## C17F3.1 (Lipoprotein) in Caenorhabditis elegans [O44946]

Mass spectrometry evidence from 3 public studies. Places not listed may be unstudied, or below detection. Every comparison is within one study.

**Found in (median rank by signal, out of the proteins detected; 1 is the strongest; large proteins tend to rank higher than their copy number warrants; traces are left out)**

- whole body — #2700 of 4900 (2 studies, 2200 to 3300)
- whole organism — #2800 of 4500 (1 study)

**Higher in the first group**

- whole adult C. elegans worms; day 15 vs day 1 of adulthood, wild type: 2.3x (n=4)

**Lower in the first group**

- whole adult C. elegans worms; day 5 vs day 1 of adulthood, wild type: quantified only in WT day 1 (n=4)